Protein differences between human lung squamous cell carcinoma and adenocarcinoma tissue [1-121 of 243]

Resected primary non-small cell lung tumours of the two main histological types, squamous cell carcinoma and adenocarcinoma, were compared. Squamous tumours arise from airway basal-type cells and adenocarcinomas from glandular or alveolar epithelium. Each extract was mixed with a heavy-isotope-labelled cell-line reference, and the unlabelled tumour signal is what is compared.

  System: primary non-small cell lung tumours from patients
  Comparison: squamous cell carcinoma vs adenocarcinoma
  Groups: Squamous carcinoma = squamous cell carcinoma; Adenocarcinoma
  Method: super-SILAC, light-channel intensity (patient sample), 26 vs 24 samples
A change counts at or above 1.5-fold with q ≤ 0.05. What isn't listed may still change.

Of 3560 proteins tested, 120 were higher and 123 lower in “Squamous carcinoma” than in “Adenocarcinoma”.

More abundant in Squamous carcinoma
{"gene": "DSP", "protein_name": "Desmoplakin", "fold": "15-fold", "replicates_agreeing": "26/26"}
{"gene": "TRIM29", "protein_name": "Tripartite motif-containing protein 29", "fold": "12-fold", "replicates_agreeing": "20/20"}
{"gene": "LGALS7", "protein_name": "Galectin-7", "fold": "12-fold", "replicates_agreeing": "15/15"}
{"gene": "SERPINB5", "protein_name": "Serpin B5", "fold": "8.9-fold", "replicates_agreeing": "25/26"}
{"gene": "SLC2A1", "protein_name": "Solute carrier family 2, facilitated glucose transporter member 1", "fold": "5.7-fold", "replicates_agreeing": "24/26"}
{"gene": "GSTM1", "protein_name": "Glutathione S-transferase Mu 1", "fold": "5.2-fold", "replicates_agreeing": "19/25"}
{"gene": "L1RE1", "protein_name": "LINE-1 retrotransposable element ORF1 protein", "fold": "4.7-fold", "replicates_agreeing": "20/21"}
{"gene": "DIP2B", "protein_name": "Disco-interacting protein 2 homolog B", "fold": "4.1-fold", "replicates_agreeing": "19/20"}
{"gene": "HK2", "protein_name": "Hexokinase-2", "fold": "4-fold", "replicates_agreeing": "25/26"}
{"gene": "ABCC1", "protein_name": "Multidrug resistance-associated protein 1", "fold": "4-fold", "replicates_agreeing": "23/26"}
{"gene": "TFRC", "protein_name": "Transferrin receptor protein 1", "fold": "3.9-fold", "replicates_agreeing": "26/26"}
{"gene": "JUP", "protein_name": "Junction plakoglobin", "fold": "3.9-fold", "replicates_agreeing": "25/26"}
{"gene": "IGF2BP3", "protein_name": "Insulin-like growth factor 2 mRNA-binding protein 3", "fold": "3.8-fold", "replicates_agreeing": "25/26"}
{"gene": "COL7A1", "protein_name": "Collagen alpha-1(VII) chain", "fold": "3.8-fold", "replicates_agreeing": "21/22"}
{"gene": "ITGA6", "protein_name": "Integrin alpha-6", "fold": "3.8-fold", "replicates_agreeing": "26/26"}
{"gene": "SLC16A1", "protein_name": "Monocarboxylate transporter 1", "fold": "3.7-fold", "replicates_agreeing": "24/26"}
{"gene": "MSH6", "protein_name": "DNA mismatch repair protein Msh6", "fold": "3.7-fold", "replicates_agreeing": "25/26"}
{"gene": "DSC2", "protein_name": "Desmocollin-2", "fold": "3.7-fold", "replicates_agreeing": "21/22"}
{"gene": "GPC1", "protein_name": "Glypican-1", "fold": "3.6-fold", "replicates_agreeing": "25/26"}
{"gene": "ITGB4", "protein_name": "Integrin beta-4", "fold": "3.5-fold", "replicates_agreeing": "24/26"}
{"gene": "TMTC3", "protein_name": "Protein O-mannosyl-transferase TMTC3", "fold": "3.3-fold", "replicates_agreeing": "23/24"}
{"gene": "FAM83H", "protein_name": "Protein FAM83H", "fold": "3.3-fold", "replicates_agreeing": "17/21"}
{"gene": "THBD", "protein_name": "Thrombomodulin", "fold": "3.2-fold", "replicates_agreeing": "17/20"}
{"gene": "UBXN7", "protein_name": "UBX domain-containing protein 7", "fold": "3.1-fold", "replicates_agreeing": "19/21"}
{"gene": "PHGDH", "protein_name": "D-3-phosphoglycerate dehydrogenase", "fold": "3.1-fold", "replicates_agreeing": "26/26"}
{"gene": "CDK1", "protein_name": "Cyclin-dependent kinase 1", "fold": "3.1-fold", "replicates_agreeing": "23/26"}
{"gene": "SLC1A4", "protein_name": "Neutral amino acid transporter A", "fold": "3.1-fold", "replicates_agreeing": "23/24"}
{"gene": "DSG2", "protein_name": "Desmoglein-2", "fold": "3.1-fold", "replicates_agreeing": "26/26"}
{"gene": "MCM4", "protein_name": "DNA replication licensing factor MCM4", "fold": "3-fold", "replicates_agreeing": "24/26"}
{"gene": "ACOT7", "protein_name": "Cytosolic acyl coenzyme A thioester hydrolase", "fold": "2.9-fold", "replicates_agreeing": "25/26"}
{"gene": "CDK6", "protein_name": "Cyclin-dependent kinase 6", "fold": "2.9-fold", "replicates_agreeing": "23/25"}
{"gene": "SMC2", "protein_name": "Structural maintenance of chromosomes protein 2", "fold": "2.9-fold", "replicates_agreeing": "25/26"}
{"gene": "MCM5", "protein_name": "DNA replication licensing factor MCM5", "fold": "2.9-fold", "replicates_agreeing": "24/26"}
{"gene": "FSCN1", "protein_name": "Fascin", "fold": "2.9-fold", "replicates_agreeing": "24/26"}
{"gene": "PSPH", "protein_name": "Phosphoserine phosphatase", "fold": "2.8-fold", "replicates_agreeing": "21/24"}
{"gene": "FABP5", "protein_name": "Fatty acid-binding protein 5", "fold": "2.7-fold", "replicates_agreeing": "24/26"}
{"gene": "SH3BP1", "protein_name": "SH3 domain-binding protein 1", "fold": "2.7-fold", "replicates_agreeing": "18/19"}
{"gene": "PLOD1", "protein_name": "Procollagen-lysine,2-oxoglutarate 5-dioxygenase 1", "fold": "2.7-fold", "replicates_agreeing": "25/26"}
{"gene": "MCM7", "protein_name": "DNA replication licensing factor MCM7", "fold": "2.7-fold", "replicates_agreeing": "24/26"}
{"gene": "PFN2", "protein_name": "Profilin-2", "fold": "2.6-fold", "replicates_agreeing": "24/26"}
{"gene": "PREP", "protein_name": "Prolyl endopeptidase", "fold": "2.5-fold", "replicates_agreeing": "22/25"}
{"gene": "MCM6", "protein_name": "DNA replication licensing factor MCM6", "fold": "2.5-fold", "replicates_agreeing": "24/26"}
{"gene": "NUP37", "protein_name": "Nucleoporin Nup37", "fold": "2.5-fold", "replicates_agreeing": "19/25"}
{"gene": "MCM2", "protein_name": "DNA replication licensing factor MCM2", "fold": "2.5-fold", "replicates_agreeing": "24/26"}
{"gene": "DDX47", "protein_name": "Probable ATP-dependent RNA helicase DDX47", "fold": "2.4-fold", "replicates_agreeing": "24/26"}
{"gene": "PSAT1", "protein_name": "Phosphoserine aminotransferase", "fold": "2.4-fold", "replicates_agreeing": "25/26"}
{"gene": "FXR1", "protein_name": "RNA-binding protein FXR1", "fold": "2.4-fold", "replicates_agreeing": "26/26"}
{"gene": "RFC4", "protein_name": "Replication factor C subunit 4", "fold": "2.4-fold", "replicates_agreeing": "24/25"}
{"gene": "WDR75", "protein_name": "WD repeat-containing protein 75", "fold": "2.4-fold", "replicates_agreeing": "21/25"}
{"gene": "MCM3", "protein_name": "DNA replication licensing factor MCM3", "fold": "2.4-fold", "replicates_agreeing": "24/26"}
{"gene": "CRTAP", "protein_name": "Cartilage-associated protein", "fold": "2.4-fold", "replicates_agreeing": "24/26"}
{"gene": "GSTM2", "protein_name": "Glutathione S-transferase Mu 2", "fold": "2.3-fold", "replicates_agreeing": "19/25"}
{"gene": "ACAP2", "protein_name": "Arf-GAP with coiled-coil, ANK repeat and PH domain-containing protein 2", "fold": "2.3-fold", "replicates_agreeing": "21/21"}
{"gene": "SLC7A1", "protein_name": "High affinity cationic amino acid transporter 1", "fold": "2.3-fold", "replicates_agreeing": "19/23"}
{"gene": "LAMB1", "protein_name": "Laminin subunit beta-1", "fold": "2.2-fold", "replicates_agreeing": "21/26"}
{"gene": "ESRP1", "protein_name": "Epithelial splicing regulatory protein 1", "fold": "2.2-fold", "replicates_agreeing": "24/25"}
{"gene": "MSH2", "protein_name": "DNA mismatch repair protein Msh2", "fold": "2.2-fold", "replicates_agreeing": "23/26"}
{"gene": "FKBP4", "protein_name": "Peptidyl-prolyl cis-trans isomerase FKBP4", "fold": "2.2-fold", "replicates_agreeing": "25/26"}
{"gene": "RELCH", "protein_name": "RAB11-binding protein RELCH", "fold": "2.1-fold", "replicates_agreeing": "16/18"}
{"gene": "RCC2", "protein_name": "Protein RCC2", "fold": "2.1-fold", "replicates_agreeing": "26/26"}

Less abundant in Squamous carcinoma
{"gene": "PIGR", "description": "Polymeric immunoglobulin receptor", "fold": "22-fold", "replicates_agreeing": "9/9"}
{"gene": "KRT7", "description": "Keratin, type II cytoskeletal 7", "fold": "14-fold", "replicates_agreeing": "26/26"}
{"gene": "NAPSA", "description": "Napsin-A", "fold": "13-fold", "replicates_agreeing": "18/18"}
{"gene": "MUC1", "description": "Mucin-1", "fold": "7.1-fold", "replicates_agreeing": "22/23"}
{"gene": "MFAP4", "description": "Microfibril-associated glycoprotein 4", "fold": "6.8-fold", "replicates_agreeing": "21/22"}
{"gene": "ABCC3", "description": "ATP-binding cassette sub-family C member 3", "fold": "6.8-fold", "replicates_agreeing": "6/6"}
{"gene": "SELENBP1", "description": "Methanethiol oxidase", "fold": "6.6-fold", "replicates_agreeing": "26/26"}
{"gene": "SLPI", "description": "Antileukoproteinase", "fold": "5.3-fold", "replicates_agreeing": "15/16"}
{"gene": "MAOA", "description": "Amine oxidase [flavin-containing] A", "fold": "5.1-fold", "replicates_agreeing": "17/21"}
{"gene": "AGR2", "description": "Anterior gradient protein 2 homolog", "fold": "4.5-fold", "replicates_agreeing": "26/26"}
{"gene": "KRT18", "description": "Keratin, type I cytoskeletal 18", "fold": "4.3-fold", "replicates_agreeing": "26/26"}
{"gene": "CTNNA2", "description": "Catenin alpha-2", "fold": "4.3-fold", "replicates_agreeing": "15/17"}
{"gene": "PLA2G4A", "description": "Cytosolic phospholipase A2", "fold": "4-fold", "replicates_agreeing": "21/24"}
{"gene": "LMO7", "description": "LIM domain only protein 7", "fold": "4-fold", "replicates_agreeing": "23/24"}
{"gene": "ACSF2", "description": "Medium-chain acyl-CoA ligase ACSF2, mitochondrial", "fold": "3.9-fold", "replicates_agreeing": "12/12"}
{"gene": "LPCAT1", "description": "Lysophosphatidylcholine acyltransferase 1", "fold": "3.6-fold", "replicates_agreeing": "26/26"}
{"gene": "TDRKH", "description": "Tudor and KH domain-containing protein", "fold": "3.5-fold", "replicates_agreeing": "10/10"}
{"gene": "OCIAD2", "description": "OCIA domain-containing protein 2", "fold": "3.4-fold", "replicates_agreeing": "24/25"}
{"gene": "MGST1", "description": "Microsomal glutathione S-transferase 1", "fold": "3.4-fold", "replicates_agreeing": "22/26"}
{"gene": "DDAH1", "description": "N(G),N(G)-dimethylarginine dimethylaminohydrolase 1", "fold": "3.2-fold", "replicates_agreeing": "23/24"}
{"gene": "ERGIC1", "description": "Endoplasmic reticulum-Golgi intermediate compartment protein 1", "fold": "3.1-fold", "replicates_agreeing": "26/26"}
{"gene": "ARRB1", "description": "Beta-arrestin-1", "fold": "3-fold", "replicates_agreeing": "17/17"}
{"gene": "CRIP2", "description": "Cysteine-rich protein 2", "fold": "3-fold", "replicates_agreeing": "24/26"}
{"gene": "ASAH1", "description": "Acid ceramidase", "fold": "3-fold", "replicates_agreeing": "25/26"}
{"gene": "AK1", "description": "Adenylate kinase isoenzyme 1", "fold": "2.9-fold", "replicates_agreeing": "26/26"}
{"gene": "SMPDL3B", "description": "Acid sphingomyelinase-like phosphodiesterase 3b", "fold": "2.7-fold", "replicates_agreeing": "8/10"}
{"gene": "AHCYL2", "description": "Adenosylhomocysteinase 3", "fold": "2.7-fold", "replicates_agreeing": "25/26"}
{"gene": "VAV2", "description": "Guanine nucleotide exchange factor VAV2", "fold": "2.7-fold", "replicates_agreeing": "16/20"}
{"gene": "GPRC5A", "description": "Retinoic acid-induced protein 3", "fold": "2.6-fold", "replicates_agreeing": "19/22"}
{"gene": "ACTA2/ACTG2", "description": "Actin, aortic smooth muscle", "fold": "2.6-fold", "replicates_agreeing": "17/21"}
{"gene": "RBMS2", "description": "RNA-binding motif, single-stranded-interacting protein 2", "fold": "2.6-fold", "replicates_agreeing": "16/20"}
{"gene": "RBM47", "description": "RNA-binding protein 47", "fold": "2.6-fold", "replicates_agreeing": "24/25"}
{"gene": "LRBA", "description": "Lipopolysaccharide-responsive and beige-like anchor protein", "fold": "2.6-fold", "replicates_agreeing": "24/26"}
{"gene": "NPC2", "description": "NPC intracellular cholesterol transporter 2", "fold": "2.5-fold", "replicates_agreeing": "18/20"}
{"gene": "PLS1", "description": "Plastin-1", "fold": "2.5-fold", "replicates_agreeing": "21/26"}
{"gene": "PYCR1", "description": "Pyrroline-5-carboxylate reductase 1, mitochondrial", "fold": "2.5-fold", "replicates_agreeing": "24/26"}
{"gene": "NHERF2", "description": "Na(+)/H(+) exchange regulatory cofactor NHE-RF2", "fold": "2.5-fold", "replicates_agreeing": "12/13"}
{"gene": "DLG3", "description": "Disks large homolog 3", "fold": "2.5-fold", "replicates_agreeing": "12/13"}
{"gene": "DHRS7B", "description": "Dehydrogenase/reductase SDR family member 7B", "fold": "2.5-fold", "replicates_agreeing": "10/11"}
{"gene": "GOLM1", "description": "Golgi membrane protein 1", "fold": "2.5-fold", "replicates_agreeing": "17/20"}
{"gene": "PON2", "description": "Serum paraoxonase/arylesterase 2", "fold": "2.4-fold", "replicates_agreeing": "25/26"}
{"gene": "PDXDC1", "description": "Pyridoxal-dependent decarboxylase domain-containing protein 1", "fold": "2.4-fold", "replicates_agreeing": "24/26"}
{"gene": "ITGA3", "description": "Integrin alpha-3", "fold": "2.4-fold", "replicates_agreeing": "18/23"}
{"gene": "GLRX", "description": "Glutaredoxin-1", "fold": "2.4-fold", "replicates_agreeing": "23/26"}
{"gene": "HINT3", "description": "Adenosine 5'-monophosphoramidase HINT3", "fold": "2.4-fold", "replicates_agreeing": "22/25"}
{"gene": "CD74", "description": "HLA class II histocompatibility antigen gamma chain", "fold": "2.3-fold", "replicates_agreeing": "16/18"}
{"gene": "HIBCH", "description": "3-hydroxyisobutyryl-CoA hydrolase, mitochondrial", "fold": "2.3-fold", "replicates_agreeing": "23/25"}
{"gene": "ACADM", "description": "Medium-chain specific acyl-CoA dehydrogenase, mitochondrial", "fold": "2.2-fold", "replicates_agreeing": "24/26"}
{"gene": "APCS", "description": "Serum amyloid P-component", "fold": "2.2-fold", "replicates_agreeing": "20/26"}
{"gene": "MVP", "description": "Major vault protein", "fold": "2.2-fold", "replicates_agreeing": "26/26"}
{"gene": "AIFM2", "description": "Ferroptosis suppressor protein 1", "fold": "2.2-fold", "replicates_agreeing": "21/21"}
{"gene": "ASS1", "description": "Argininosuccinate synthase", "fold": "2.2-fold", "replicates_agreeing": "20/26"}
{"gene": "ICAM1", "description": "Intercellular adhesion molecule 1", "fold": "2.2-fold", "replicates_agreeing": "21/25"}
{"gene": "PARP4", "description": "Protein mono-ADP-ribosyltransferase PARP4", "fold": "2.2-fold", "replicates_agreeing": "22/25"}
{"gene": "CIB1", "description": "Calcium and integrin-binding protein 1", "fold": "2.2-fold", "replicates_agreeing": "9/10"}
{"gene": "S100A13", "description": "Protein S100-A13", "fold": "2.2-fold", "replicates_agreeing": "22/24"}
{"gene": "HSD17B11", "description": "Estradiol 17-beta-dehydrogenase 11", "fold": "2.1-fold", "replicates_agreeing": "23/25"}
{"gene": "HEXB", "description": "Beta-hexosaminidase subunit beta", "fold": "2.1-fold", "replicates_agreeing": "24/25"}
{"gene": "CD55", "description": "Complement decay-accelerating factor", "fold": "2.1-fold", "replicates_agreeing": "24/26"}
{"gene": "ARFGAP3", "description": "ADP-ribosylation factor GTPase-activating protein 3", "fold": "2.1-fold", "replicates_agreeing": "23/25"}
{"gene": "CD2AP", "description": "CD2-associated protein", "fold": "2.1-fold", "replicates_agreeing": "26/26"}

Squamous tumours are richer in desmosome and basal-cell proteins (desmoplakin, plakoglobin, desmocollin-2, integrin alpha-6/beta-4, galectin-7, TRIM29, serpin B5) and in the glucose transporter GLUT1 and hexokinase-2. Adenocarcinomas retain glandular and alveolar markers such as napsin A, keratin 7, mucin-1, AGR2 and PIGR. Some lower entries, such as MFAP4 and SLPI, may partly reflect differing amounts of adjacent normal lung in the resected specimens.